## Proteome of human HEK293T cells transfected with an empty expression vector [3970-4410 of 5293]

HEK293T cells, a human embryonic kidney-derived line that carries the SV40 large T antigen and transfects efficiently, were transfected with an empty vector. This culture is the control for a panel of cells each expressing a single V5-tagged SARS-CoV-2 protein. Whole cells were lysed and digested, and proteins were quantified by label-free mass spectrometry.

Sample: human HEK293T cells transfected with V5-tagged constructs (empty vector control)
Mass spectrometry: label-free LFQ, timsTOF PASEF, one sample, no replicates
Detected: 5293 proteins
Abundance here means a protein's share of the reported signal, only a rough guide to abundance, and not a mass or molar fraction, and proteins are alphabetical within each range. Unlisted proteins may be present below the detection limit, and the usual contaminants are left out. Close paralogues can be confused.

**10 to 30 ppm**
ATP-binding cassette sub-family B member 10, mitochondrial (ABCB10) [Q9NRK6]; Tyrosine-protein kinase ABL2 (ABL2) [P42684]; Actin-binding LIM protein 1 (ABLIM1) [O14639]; Medium-chain acyl-CoA ligase ACSF2, mitochondrial (ACSF2) [Q96CM8]; Beta-actin-like protein 2 (ACTBL2) [Q562R1]; Actin-related protein 6 (ACTR6) [Q9GZN1]; Beta-adducin (ADD2) [P35612]; ATPase family gene 2 protein homolog B (AFG2B) [Q9BVQ7]; Arf-GAP with GTPase, ANK repeat and PH domain-containing protein 3 (AGAP3) [Q96P47]; Arf-GAP domain and FG repeat-containing protein 1 (AGFG1) [P52594]; Delta-aminolevulinic acid dehydratase (ALAD) [P13716]; Dol-P-Glc:Glc(2)Man(9)GlcNAc(2)-PP-Dol alpha-1,2-glucosyltransferase (ALG10/ALG10B) [Q5BKT4]; Protein angel homolog 2 (ANGEL2) [Q5VTE6]; Ankyrin repeat domain-containing protein 16 (ANKRD16) [Q6P6B7]; Ankyrin repeat domain-containing protein 27 (ANKRD27) [Q96NW4]; Ankyrin repeat and SAM domain-containing protein 1A (ANKS1A) [Q92625]; tRNA endonuclease ANKZF1 (ANKZF1) [Q9H8Y5]; AP-1 complex subunit gamma-like 2 (AP1G2) [O75843]; AP-4 complex subunit beta-1 (AP4B1) [Q9Y6B7]; Apoptotic protease-activating factor 1 (APAF1) [O14727].
Adenomatous polyposis coli protein (APC) [P25054]; Aprataxin (APTX) [Q7Z2E3]; ADP-ribosylation factor 5 (ARF5) [P84085]; Arginase-2, mitochondrial (ARG2) [P78540]; Rho GTPase-activating protein 8 (ARHGAP8) [P85298]; Rho guanine nucleotide exchange factor 1 (ARHGEF1) [Q92888]; Armadillo repeat-containing protein 10 (ARMC10) [Q8N2F6]; Arpin (ARPIN) [Q7Z6K5]; Activating signal cointegrator 1 complex subunit 1 (ASCC1) [Q8N9N2]; Tether containing UBX domain for GLUT4 (ASPSCR1) [Q9BZE9]; Isoaspartyl peptidase/L-asparaginase (ASRGL1) [Q7L266]; Argininosuccinate synthase (ASS1) [P00966]; Sodium/potassium-transporting ATPase subunit alpha-3 (ATP1A3) [P13637]; Calcium-transporting ATPase type 2C member 1 (ATP2C1) [P98194]; Copper-transporting ATPase 2 (ATP7B) [P35670]; Transcriptional regulator ATRX (ATRX) [P46100]; Beta-1,4-galactosyltransferase 3 (B4GALT3) [O60512]; BAG family molecular chaperone regulator 1 (BAG1) [Q99933]; Bargin (BARGIN/SH3BP1) [Q6ZT62]; BBSome complex member BBS1 (BBS1) [Q8NFJ9].
BCL11 transcription factor A (BCL11A) [Q9H165]; Breakpoint cluster region protein (BCR) [P11274]; Biogenesis of lysosome-related organelles complex 1 subunit 5 (BLOC1S5) [Q8TDH9]; BMP-2-inducible protein kinase (BMP2K) [Q9NSY1]; Uncharacterized protein C1orf50 (C1orf50) [Q9BV19]; UPF0489 protein C5orf22 (C5orf22) [Q49AR2]; Splicing factor C9orf78 (C9orf78) [Q9NZ63]; Calcium/calmodulin-dependent protein kinase type 1 (CAMK1) [Q14012]; F-actin-capping protein subunit alpha-2 (CAPZA2) [P47755]; Protein CASC3 (CASC3) [O15234]; Caspase-3 (CASP3) [P42574]; Caspase-6 (CASP6) [P55212]; Cytosolic arginine sensor for mTORC1 subunit 2 (CASTOR2) [A6NHX0]; 3-oxoacyl-[acyl-carrier-protein] reductase (CBR4) [Q8N4T8]; Chromobox protein homolog 2 (CBX2) [Q14781]; E3 SUMO-protein ligase CBX4 (CBX4) [O00257]; Coiled-coil domain-containing protein 117 (CCDC117) [Q8IWD4]; Coiled-coil domain-containing protein 85C (CCDC85C) [A6NKD9]; Cyclin-L1 (CCNL1) [Q9UK58]; Cyclin-T2 (CCNT2) [O60583].
Vacuolar fusion protein CCZ1 homolog (CCZ1/CCZ1B) [P86791]; CD9 antigen (CD9) [P21926]; CD99 antigen-like protein 2 (CD99L2) [Q8TCZ2]; Translation initiation factor eIF2 assembly protein (CDC123) [O75794]; Cell division cycle protein 16 homolog (CDC16) [Q13042]; Cell division control protein 45 homolog (CDC45) [O75419]; Mitochondrial tRNA methylthiotransferase CDK5RAP1 (CDK5RAP1) [Q96SZ6]; CDK5 regulatory subunit-associated protein 2 (CDK5RAP2) [Q96SN8]; Centromere protein U (CENPU) [Q71F23]; Centrosomal protein of 85 kDa (CEP85) [Q6P2H3]; Ceramide synthase 1 (CERS1) [P27544]; Craniofacial development protein 1 (CFDP1) [Q9UEE9]; Chromodomain-helicase-DNA-binding protein 8 (CHD8) [Q9HCK8]; Charged multivesicular body protein 7 (CHMP7) [Q8WUX9]; Inhibitor of nuclear factor kappa-B kinase subunit alpha (CHUK) [O15111]; Probable cytosolic iron-sulfur protein assembly protein CIAO1 (CIAO1) [O76071]; CLK4-associating serine/arginine rich protein (CLASRP) [Q8N2M8]; Chloride channel CLIC-like protein 1 (CLCC1) [Q96S66]; H(+)/Cl(-) exchange transporter 3 (CLCN3) [P51790]; Dual specificity protein kinase CLK1 (CLK1) [P49759].
CCR4-NOT transcription complex subunit 10 (CNOT10) [Q9H9A5]; CCR4-NOT transcription complex subunit 11 (CNOT11) [Q9UKZ1]; CCR4-NOT transcription complex subunit 6 (CNOT6/CNOT6L) [Q9ULM6]; Cytochrome c oxidase assembly factor 1 homolog (COA1) [Q9GZY4]; COP9 signalosome complex subunit 7a (COPS7A) [Q9UBW8]; Coactosin-like protein (COTL1) [Q14019]; Carnitine O-palmitoyltransferase 1, liver isoform (CPT1A) [P50416]; RNA polymerase II subunit A C-terminal domain phosphatase (CTDP1) [Q9Y5B0]; Coxsackievirus and adenovirus receptor (CXADR) [P78310]; Cytochrome b5 reductase 4 (CYB5R4) [Q7L1T6]; DENN domain-containing protein 11 (DENND11) [A4D1U4]; DIS3-like exonuclease 1 (DIS3L) [Q8TF46]; DIS3-like exonuclease 2 (DIS3L2) [Q8IYB7]; Disks large homolog 3 (DLG3) [Q92796]; Dynein axonemal assembly factor 10 (DNAAF10) [Q96MX6]; Dipeptidyl peptidase 9 (DPP9) [Q86TI2]; Ribonuclease 3 (DROSHA) [Q9NRR4]; Dystonin (DST) [Q03001]; D-aminoacyl-tRNA deacylase 1 (DTD1) [Q8TEA8]; Decapping and exoribonuclease protein (DXO) [O77932].
Cytoplasmic dynein 1 light intermediate chain 2 (DYNC1LI2) [O43237]; Cytoplasmic dynein 2 light intermediate chain 1 (DYNC2LI1) [Q8TCX1]; Protein ecdysoneless homolog (ECD) [O95905]; Selenocysteine-specific elongation factor (EEFSEC) [P57772]; eIF-2-alpha kinase GCN2 (EIF2AK4) [Q9P2K8]; Elongator complex protein 4 (ELP4) [Q96EB1]; Gamma-enolase (ENO2) [P09104]; Ephrin type-B receptor 4 (EPHB4) [P54760]; Epidermal growth factor receptor substrate 15 (EPS15) [P42566]; GTPase Era, mitochondrial (ERAL1) [O75616]; Endoplasmic reticulum aminopeptidase 1 (ERAP1) [Q9NZ08]; General transcription and DNA repair factor IIH helicase/translocase subunit XPB (ERCC3) [P19447]; DNA excision repair protein ERCC-6 (ERCC6) [Q03468]; Endoplasmic reticulum lectin 1 (ERLEC1) [Q96DZ1]; Exocyst complex component 6 (EXOC6) [Q8TAG9]; Exocyst complex component 7 (EXOC7) [Q9UPT5]; Exosome complex component MTR3 (EXOSC6) [Q5RKV6]; Protein phosphatase EYA3 (EYA3) [Q99504]; Protein FAM91A1 (FAM91A1) [Q658Y4]; Squalene synthase (FDFT1) [P37268].
FGFR1 oncogene partner 2 (FGFR1OP2) [Q9NVK5]; FIGNL1-interacting regulator of recombination and mitosis (FIRRM) [Q9NSG2]; Peptidyl-prolyl cis-trans isomerase FKBP9 (FKBP9) [O95302]; Leucine-rich repeat transmembrane protein FLRT3 (FLRT3) [Q9NZU0]; FLYWCH-type zinc finger-containing protein 1 (FLYWCH1) [Q4VC44]; Formin-binding protein 1 (FNBP1) [Q96RU3]; Forkhead box protein K2 (FOXK2) [Q01167]; Protein furry homolog-like (FRYL) [O94915]; tRNA (cytidine(32)/guanosine(34)-2'-O)-methyltransferase (FTSJ1) [Q9UET6]; FYVE and coiled-coil domain-containing protein 1 (FYCO1) [Q9BQS8]; Cyclin-G-associated kinase (GAK) [O14976]; Galactose mutarotase (GALM) [Q96C23]; Guanidinoacetate N-methyltransferase (GAMT) [Q14353]; GRIP and coiled-coil domain-containing protein 1 (GCC1) [Q96CN9]; Gem-associated protein 8 (GEMIN8) [Q9NWZ8]; ADP-ribosylation factor-binding protein GGA1 (GGA1) [Q9UJY5]; ADP-ribosylation factor-binding protein GGA3 (GGA3) [Q9NZ52]; Glutathione hydrolase 7 (GGT7) [Q9UJ14]; Glycerol kinase (GK/GK3) [P32189]; Glomulin (GLMN) [Q92990].
Guanine nucleotide-binding protein subunit beta-like protein 1 (GNB1L) [Q9BYB4]; Guanine nucleotide-binding protein subunit beta-4 (GNB4) [Q9HAV0]; Golgin subfamily A member 7 (GOLGA7) [Q7Z5G4]; GPALPP motifs-containing protein 1 (GPALPP1) [Q8IXQ4]; G protein-regulated inducer of neurite outgrowth 1 (GPRIN1) [Q7Z2K8]; Glutathione peroxidase 1 (GPX1) [P07203]; Genetic suppressor element 1 (GSE1) [Q14687]; General transcription factor IIH subunit 1 (GTF2H1) [P32780]; General transcription factor IIH subunit 2-like protein (GTF2H2C/GTF2H2) [Q6P1K8]; GDH/6PGL endoplasmic bifunctional protein (H6PD) [O95479]; HAUS augmin-like complex subunit 5 (HAUS5) [O94927]; E3 ubiquitin-protein ligase HECTD3 (HECTD3) [Q5T447]; Probable E3 ubiquitin-protein ligase HERC4 (HERC4) [Q5GLZ8]; Hypermethylated in cancer 2 protein (HIC2) [Q96JB3]; Hippocalcin-like protein 1 (HPCAL1) [P37235]; HCLS1-binding protein 3 (HS1BP3) [Q53T59]; Little elongation complex subunit 1 (ICE1) [Q9Y2F5]; Inhibitor of nuclear factor kappa-B kinase subunit beta (IKBKB) [O14920]; NF-kappa-B essential modulator (IKBKG) [Q9Y6K9]; U3 small nucleolar ribonucleoprotein protein IMP3 (IMP3) [Q9NV31].
Integrator complex subunit 11 (INTS11) [Q5TA45]; Integrator complex subunit 15 (INTS15) [Q96N11]; Importin-13 (IPO13) [O94829]; Ras GTPase-activating-like protein IQGAP3 (IQGAP3) [Q86VI3]; T-cell immunomodulatory protein (ITFG1) [Q8TB96]; Inositol 1,4,5-trisphosphate-gated calcium channel ITPR2 (ITPR2) [Q14571]; Intersectin-2 (ITSN2) [Q9NZM3]; Kinesin-like protein KIF20B (KIF20B) [Q96Q89]; Kinesin light chain 4 (KLC4) [Q9NSK0]; Krueppel-like factor 12 (KLF12) [Q9Y4X4]; Histone-lysine N-methyltransferase 2C (KMT2C) [Q8NEZ4]; Outer kinetochore KNL1 complex subunit KNL1 (KNL1) [Q8NG31]; Lethal(3)malignant brain tumor-like protein 2 (L3MBTL2) [Q969R5]; Laminin subunit gamma-1 (LAMC1) [P11047]; LIM domain-binding protein 1 (LDB1) [Q86U70]; Leukocyte receptor cluster member 8 (LENG8) [Q96PV6]; Protein LRATD2 (LRATD2) [Q96KN1]; Ligand-dependent nuclear receptor-interacting factor 1 (LRIF1) [Q5T3J3]; Leucine-rich repeat-containing protein 1 (LRRC1) [Q9BTT6]; E3 ubiquitin-protein ligase LRSAM1 (LRSAM1) [Q6UWE0].
Melanoma-associated antigen D2 (MAGED2) [Q9UNF1]; Protein MAK16 homolog (MAK16) [Q9BXY0]; Glycoprotein endo-alpha-1,2-mannosidase-like protein (MANEAL) [Q5VSG8]; non-specific serine/threonine protein kinase (MAP4K4) [E7ENQ1]; MAP7 domain-containing protein 3 (MAP7D3) [Q8IWC1]; Microtubule-associated protein 9 (MAP9) [Q49MG5]; Serine/threonine-protein kinase MARK1 (MARK1) [Q9P0L2]; Serine/threonine-protein kinase greatwall (MASTL) [Q96GX5]; Methyl-CpG-binding domain protein 4 (MBD4) [O95243]; Membrane-bound glycerophospholipid O-acyltransferase 2 (MBOAT2) [Q6ZWT7]; Methylcrotonoyl-CoA carboxylase subunit alpha, mitochondrial (MCCC1) [Q96RQ3]; Mediator of RNA polymerase II transcription subunit 10 (MED10) [Q9BTT4]; Mediator of RNA polymerase II transcription subunit 12 (MED12) [Q93074]; Mediator of RNA polymerase II transcription subunit 9 (MED9) [Q9NWA0]; MAX gene-associated protein (MGA) [Q8IWI9]; MAP kinase-interacting serine/threonine-protein kinase 1 (MKNK1) [Q9BUB5]; E3 ubiquitin-protein ligase makorin-2 (MKRN2) [Q9H000]; Protein AF-9 (MLLT3) [P42568]; Multiple myeloma tumor-associated protein 2 (MMTAG2) [Q9BU76]; Molybdenum cofactor sulfurase (MOCOS) [Q96EN8].
ATPase MORC2 (MORC2) [Q9Y6X9]; Multiple PDZ domain protein (MPDZ) [O75970]; 55 kDa erythrocyte membrane protein (MPP1) [Q00013]; MAGUK p55 subfamily member 2 (MPP2) [Q14168]; rRNA methyltransferase 2, mitochondrial (MRM2) [Q9UI43]; Large ribosomal subunit protein bL20m (MRPL20) [Q9BYC9]; Large ribosomal subunit protein mL40 (MRPL40) [Q9NQ50]; Large ribosomal subunit protein mL52 (MRPL52) [Q86TS9]; Large ribosomal subunit protein mL54 (MRPL54) [Q6P161]; Small ribosomal subunit protein mS33 (MRPS33) [Q9Y291]; Myocardin-related transcription factor B (MRTFB) [Q9ULH7]; Metastasis-associated protein MTA3 (MTA3) [Q9BTC8]; Myotubularin-related protein 12 (MTMR12) [Q9C0I1]; Phosphatidylinositol-3,5-bisphosphate 3-phosphatase MTMR3 (MTMR3) [Q13615]; Unconventional myosin-IXa (MYO9A) [B2RTY4]; N-alpha-acetyltransferase 16, NatA auxiliary subunit (NAA16) [Q6N069]; Glutamine-dependent NAD(+) synthetase (NADSYN1) [Q6IA69]; Gamma-soluble NSF attachment protein (NAPG) [Q99747]; NBAS subunit of NRZ tethering complex (NBAS) [A2RRP1]; Condensin-2 complex subunit H2 (NCAPH2) [Q6IBW4].
Neutral cholesterol ester hydrolase 1 (NCEH1) [Q6PIU2]; Nuclear receptor corepressor 2 (NCOR2) [Q9Y618]; Natural cytotoxicity triggering receptor 3 ligand 1 (NCR3LG1) [Q68D85]; Nuclear distribution protein nudE homolog 1 (NDE1) [Q9NXR1]; NADH dehydrogenase [ubiquinone] 1 alpha subcomplex assembly factor 2 (NDUFAF2) [Q8N183]; NADH dehydrogenase (ubiquinone) complex I, assembly factor 6 (NDUFAF6) [Q330K2]; Protein arginine methyltransferase NDUFAF7, mitochondrial (NDUFAF7) [Q7L592]; NADH dehydrogenase [ubiquinone] 1 beta subcomplex subunit 11, mitochondrial (NDUFB11) [Q9NX14]; NADH dehydrogenase [ubiquinone] iron-sulfur protein 7, mitochondrial (NDUFS7) [O75251]; Nectin-3 (NECTIN3) [Q9NQS3]; Serine/threonine-protein kinase Nek1 (NEK1) [Q96PY6]; Ribosome quality control complex subunit NEMF (NEMF) [O60524]; Nestin (NES) [P48681]; Nuclear factor 1 B-type (NFIB) [O00712]; Nuclear factor related to kappa-B-binding protein (NFRKB) [Q6P4R8]; NF-kappa-B-activating protein (NKAP) [Q8N5F7]; NK-tumor recognition protein (NKTR) [P30414]; NmrA-like family domain-containing protein 1 (NMRAL1) [Q9HBL8]; Histone-lysine N-methyltransferase, H3 lysine-36 specific (NSD1) [Q96L73]; Nuclear ubiquitous casein and cyclin-dependent kinase substrate 1 (NUCKS1) [Q9H1E3].
NudC domain-containing protein 3 (NUDCD3) [Q8IVD9]; Obscurin-like protein 1 (OBSL1) [O75147]; Protein odr-4 homolog (ODR4) [Q5SWX8]; Protein O-GlcNAcase (OGA) [O60502]; Protein OS-9 (OS9) [Q13438]; Oxysterol-binding protein-related protein 2 (OSBPL2) [Q9H1P3]; Oxysterol-binding protein-related protein 6 (OSBPL6) [Q9BZF3]; Protein OSCP1 (OSCP1) [Q8WVF1]; OTU domain-containing protein 4 (OTUD4) [Q01804]; Oxidation resistance protein 1 (OXR1) [Q8N573]; Serine/threonine-protein kinase OSR1 (OXSR1) [O95747]; Endoplasmic reticulum protein SC65 (P3H4) [Q92791]; Poly(A) polymerase gamma (PAPOLG) [Q9BWT3]; Poly [ADP-ribose] polymerase 2 (PARP2) [Q9UGN5]; Protein PAXX (PAXX) [Q9BUH6]; Propionyl-CoA carboxylase beta chain, mitochondrial (PCCB) [P05166]; Polycomb group RING finger protein 1 (PCGF1) [Q9BSM1]; mRNA (2'-O-methyladenosine-N(6)-)-methyltransferase (PCIF1) [Q9H4Z3]; Pericentriolar material 1 protein (PCM1) [Q15154]; Programmed cell death protein 2 (PDCD2) [Q16342].
[Pyruvate dehydrogenase (acetyl-transferring)] kinase isozyme 1, mitochondrial (PDK1) [Q15118]; p53 and DNA damage-regulated protein 1 (PDRG1) [Q9NUG6]; All trans-polyprenyl-diphosphate synthase PDSS2 (PDSS2) [Q86YH6]; Inactive tyrosine-protein kinase PEAK1 (PEAK1) [Q9H792]; Peroxisomal ATPase PEX1 (PEX1) [O43933]; Peroxisomal membrane protein PEX16 (PEX16) [Q9Y5Y5]; Peroxisomal targeting signal 1 receptor (PEX5) [P50542]; PHD finger protein 12 (PHF12) [Q96QT6]; Histone lysine demethylase PHF8 (PHF8) [Q9UPP1]; E3 SUMO-protein ligase PIAS1 (PIAS1) [O75925]; Phosphatidylinositol 5-phosphate 4-kinase type-2 alpha (PIP4K2A) [P48426]; Plakophilin-4 (PKP4) [Q99569]; Cytosolic phospholipase A2 (PLA2G4A) [P47712]; Perilipin-2 (PLIN2) [Q99541]; Plexin-A1 (PLXNA1) [Q9UIW2]; Patatin-like phospholipase domain-containing protein 6 (PNPLA6) [Q8IY17]; Protein O-glucosyltransferase 2 (POGLUT2) [Q6UW63]; DNA-directed RNA polymerase II subunit RPB11-a (POLR2J/POLR2J2/POLR2J3) [P52435]; Phosphopantothenoylcysteine decarboxylase (PPCDC) [Q96CD2]; Inositol hexakisphosphate and diphosphoinositol-pentakisphosphate kinase 2 (PPIP5K2/PPIP5K1) [O43314].
Protein phosphatase methylesterase 1 (PPME1) [Q9Y570]; Serine/threonine-protein phosphatase 4 regulatory subunit 3B (PPP4R3B) [Q5MIZ7]; Serine/threonine-protein kinase D1 (PRKD1) [Q15139]; Protein arginine N-methyltransferase 9 (PRMT9) [Q6P2P2]; Proline-rich protein 12 (PRR12) [Q9ULL5]; 26S proteasome non-ATPase regulatory subunit 5 (PSMD5) [Q16401]; N-acetyltaurine hydrolase (PTER) [Q96BW5]; Tyrosine-protein phosphatase non-receptor type 9 (PTPN9) [P43378]; Transcriptional regulator protein Pur-beta (PURB) [Q96QR8]; Protein preY, mitochondrial (PYURF) [Q96I23]; Glutaminyl-peptide cyclotransferase-like protein (QPCTL) [Q9NXS2]; Nicotinate-nucleotide pyrophosphorylase [carboxylating] (QPRT) [Q15274]; Ras-related protein Rab-18 (RAB18) [Q9NP72]; Ras-related protein Rab-1A (RAB1A) [P62820]; Ras-related protein Rab-24 (RAB24) [Q969Q5]; Ras-related protein Rab-2B (RAB2B) [Q8WUD1]; Ras-related protein Rab-33B (RAB33B) [Q9H082]; Ras-related protein Rap-2b (RAP2B) [P61225]; Ras-related protein Rap-2c (RAP2C) [Q9Y3L5]; Probable arginine--tRNA ligase, mitochondrial (RARS2) [Q5T160].
RB1-inducible coiled-coil protein 1 (RB1CC1) [Q8TDY2]; Probable RNA-binding protein 19 (RBM19) [Q9Y4C8]; RNA-binding protein 38 (RBM38/RBM24) [Q9H0Z9]; RNA-binding protein 5 (RBM5) [P52756]; Rabenosyn-5 (RBSN) [Q9H1K0]; E3 ubiquitin-protein ligase RBX1 (RBX1) [P62877]; Roquin-1 (RC3H1) [Q5TC82]; RNA 3'-terminal phosphate cyclase-like protein (RCL1) [Q9Y2P8]; Retinol dehydrogenase 14 (RDH14) [Q9HBH5]; Transcription factor p65 (RELA) [Q04206]; Riboflavin kinase (RFK) [Q969G6]; DNA-binding protein RFX5 (RFX5) [P48382]; RanBP2-like and GRIP domain-containing protein 3 (RGPD3/RGPD1/RGPD2) [A6NKT7]; Chaperone Ric-8A (RIC8A) [Q9NPQ8]; Rapamycin-insensitive companion of mTOR (RICTOR) [Q6R327]; Retinitis pigmentosa 9 protein (RP9) [Q8TA86]; RNA polymerase II-associated protein 1 (RPAP1) [Q9BWH6]; Ribosome production factor 1 (RPF1) [Q9H9Y2]; Active regulator of SIRT1 (RPS19BP1) [Q86WX3]; Ribosomal protein S6 kinase alpha-5 (RPS6KA5) [O75582].
Ribosomal protein S6 kinase beta-1 (RPS6KB1) [P23443]; Ribosomal protein S6 kinase beta-2 (RPS6KB2) [Q9UBS0]; Pseudouridylate synthase RPUSD2 (RPUSD2) [Q8IZ73]; Rotatin (RTTN) [Q86VV8]; SAC3 domain-containing protein 1 (SAC3D1) [A6NKF1]; Sal-like protein 1 (SALL1) [Q9NSC2]; Spindle assembly abnormal protein 6 homolog (SASS6) [Q6UVJ0]; Myotubularin-related protein 13 (SBF2) [Q86WG5]; Scavenger receptor class B member 1 (SCARB1) [Q8WTV0]; Sodium channel modifier 1 (SCNM1) [Q9BWG6]; Secernin-2 (SCRN2) [Q96FV2]; Protein sidekick-2 (SDK2) [Q58EX2]; Serine dehydratase-like (SDSL) [Q96GA7]; Methanethiol oxidase (SELENBP1) [Q13228]; Sentrin-specific protease 8 (SENP8) [Q96LD8]; Septin-8 (SEPTIN8) [Q92599]; Histone-lysine N-methyltransferase SETD1B (SETD1B) [Q9UPS6]; Swi5-dependent recombination DNA repair protein 1 homolog (SFR1) [Q86XK3]; Shugoshin 2 (SGO2) [Q562F6]; SHC-transforming protein 1 (SHC1) [P29353].
Sialate O-acetylesterase (SIAE) [Q9HAT2]; SIN3-HDAC complex-associated factor (SINHCAF) [Q9NP50]; Signal-induced proliferation-associated protein 1 (SIPA1) [Q96FS4]; NAD-dependent protein deacetylase sirtuin-3, mitochondrial (SIRT3) [Q9NTG7]; Mitochondrial ornithine transporter 1 (SLC25A15) [Q9Y619]; Long-chain fatty acid transport protein 2 (SLC27A2) [O14975]; Proton-coupled zinc antiporter SLC30A1 (SLC30A1) [Q9Y6M5]; SLIT and NTRK-like protein 5 (SLITRK5) [O94991]; Ribosome biogenesis protein SLX9 homolog (SLX9) [Q9NSI2]; Serine/threonine-protein kinase SMG1 (SMG1) [Q96Q15]; Nonsense-mediated mRNA decay factor SMG7 (SMG7) [Q92540]; Nonsense-mediated mRNA decay factor SMG8 (SMG8) [Q8ND04]; Nonsense-mediated mRNA decay factor SMG9 (SMG9) [Q9H0W8]; Synaptosomal-associated protein 47 (SNAP47) [Q5SQN1]; SPATS2-like protein (SPATS2L) [Q9NUQ6]; Mitochondrial inner membrane m-AAA protease component paraplegin (SPG7) [Q9UQ90]; Serine racemase (SRR) [Q9GZT4]; Calcium-responsive transactivator (SS18L1) [O75177]; Starch-binding domain-containing protein 1 (STBD1) [O95210]; Metalloreductase STEAP3 (STEAP3) [Q658P3].
Serine/threonine-protein kinase 11-interacting protein (STK11IP) [Q8N1F8]; Serine/threonine-protein kinase 3 (STK3) [Q13188]; STE20/SPS1-related proline-alanine-rich protein kinase (STK39) [Q9UEW8]; Syntaxin-17 (STX17) [P56962]; Sulfite oxidase, mitochondrial (SUOX) [P51687]; STAGA complex 65 subunit gamma (SUPT7L) [O94864]; Sushi domain-containing protein 5 (SUSD5) [O60279]; Synaptic vesicle glycoprotein 2A (SV2A) [Q7L0J3]; Transcriptional adapter 1 (TADA1) [Q96BN2]; Transcription initiation factor TFIID subunit 4 (TAF4) [O00268]; Transcription initiation factor TFIID subunit 7 (TAF7) [Q15545]; Serine/threonine-protein kinase TAO2 (TAOK2) [Q9UL54]; Serine/threonine-protein kinase TAO3 (TAOK3) [Q9H2K8]; Threonine--tRNA ligase 2, cytoplasmic (TARS3) [A2RTX5]; TBC1 domain family member 23 (TBC1D23) [Q9NUY8]; Transcription elongation factor A protein-like 4 (TCEAL4) [Q96EI5]; Tyrosyl-DNA phosphodiesterase 1 (TDP1) [Q9NUW8]; THAP domain-containing protein 11 (THAP11) [Q96EK4]; Mitochondrial import inner membrane translocase subunit Tim8 A (TIMM8A) [O60220]; Transmembrane protein 14C (TMEM14C) [Q9P0S9].
Transmembrane protein 33 (TMEM33) [P57088]; Trimeric intracellular cation channel type B (TMEM38B) [Q9NVV0]; Trimethyllysine dioxygenase, mitochondrial (TMLHE) [Q9NVH6]; Target of EGR1 protein 1 (TOE1) [Q96GM8]; Toll-interacting protein (TOLLIP) [Q9H0E2]; TOM1-like protein 2 (TOM1L2) [Q6ZVM7]; Tonsoku-like protein (TONSL) [Q96HA7]; Torsin-1A (TOR1A) [O14656]; Torsin-3A (TOR3A) [Q9H497]; Trophoblast glycoprotein (TPBG) [Q13641]; Tumor necrosis factor receptor type 1-associated DEATH domain protein (TRADD) [Q15628]; TNF receptor-associated factor 2 (TRAF2) [Q12933]; Trafficking protein particle complex subunit 8 (TRAPPC8) [Q9Y2L5]; Tripartite motif-containing protein 2 (TRIM2) [Q9C040]; E3 ubiquitin-protein ligase TRIM32 (TRIM32) [Q13049]; tRNA:m(4)X modification enzyme TRM13 homolog (TRMT13) [Q9NUP7]; Testis-specific Y-encoded-like protein 1 (TSPYL1) [Q9H0U9]; Alpha-tocopherol transfer protein-like (TTPAL) [Q9BTX7]; Terminal uridylyltransferase 4 (TUT4) [Q5TAX3]; Terminal uridylyltransferase 7 (TUT7) [Q5VYS8].
Thioredoxin domain-containing protein 11 (TXNDC11) [Q6PKC3]; S-adenosyl-L-methionine-dependent tRNA 4-demethylwyosine synthase TYW1 (TYW1) [Q9NV66]; Ubiquitin-conjugating enzyme E2 C (UBE2C) [O00762]; Ubinuclein-2 (UBN2) [Q6ZU65]; Upstream-binding protein 1 (UBP1) [Q9NZI7]; E3 ubiquitin-protein ligase UBR1 (UBR1) [Q8IWV7]; E3 ubiquitin-protein ligase UBR2 (UBR2) [Q8IWV8]; Putative E3 ubiquitin-protein ligase UBR7 (UBR7) [Q8N806]; E3 ubiquitin-protein ligase UHRF2 (UHRF2) [Q96PU4]; Uracil phosphoribosyltransferase homolog (UPRT) [Q96BW1]; Ubiquinol-cytochrome c reductase complex assembly factor 1 (UQCC1) [Q9NVA1]; Upstream stimulatory factor 2 (USF2) [Q15853]; Ubiquitin carboxyl-terminal hydrolase 22 (USP22) [Q9UPT9]; Ubiquitin carboxyl-terminal hydrolase 28 (USP28) [Q96RU2]; Ubiquitin carboxyl-terminal hydrolase 54 (USP54) [Q70EL1]; rRNA-processing protein UTP23 homolog (UTP23) [Q9BRU9]; Guanine nucleotide exchange factor VAV2 (VAV2) [P52735]; Vacuolar ATPase assembly protein VMA22 (VMA22) [Q96NT0]; Putative WAS protein family homolog 3 (WASH3P/WASH2P/WASH6P) [C4AMC7]; GATOR2 complex protein WDR24 (WDR24) [Q96S15].
WD repeat-containing protein 41 (WDR41) [Q9HAD4]; DNA repair protein XRCC3 (XRCC3) [O43542]; Threonylcarbamoyl-AMP synthase (YRDC) [Q86U90]; YTH domain-containing family protein 1 (YTHDF1) [Q9BYJ9]; E3 SUMO-protein ligase ZBED1 (ZBED1) [O96006]; Zinc finger and BTB domain-containing protein 21 (ZBTB21) [Q9ULJ3]; Transcriptional regulator Kaiso (ZBTB33) [Q86T24]; Palmitoyltransferase ZDHHC20 (ZDHHC20) [Q5W0Z9]; Zinc finger protein-like 1 (ZFPL1) [O95159]; Zinc fingers and homeoboxes protein 1 (ZHX1) [Q9UKY1]; Zinc finger MYM-type protein 1 (ZMYM1) [Q5SVZ6]; Zinc finger MYND domain-containing protein 11 (ZMYND11) [Q15326]; Zinc finger protein 106 (ZNF106) [Q9H2Y7]; Zinc finger protein 24 (ZNF24) [P17028]; Zinc finger protein 281 (ZNF281) [Q9Y2X9]; Zinc finger protein 330 (ZNF330) [Q9Y3S2]; Zinc finger protein 516 (ZNF516) [Q92618]; Zinc-regulated GTPase metalloprotein activator 1A (ZNG1A/ZNG1E/ZNG1C/…) [Q9BRT8]; Zinc finger HIT domain-containing protein 2 (ZNHIT2) [Q9UHR6]; Box C/D snoRNA protein 1 (ZNHIT6) [Q9NWK9].
U2 small nuclear ribonucleoprotein auxiliary factor 35 kDa subunit-related protein 2 (ZRSR2/ZRSR2P1) [Q15696].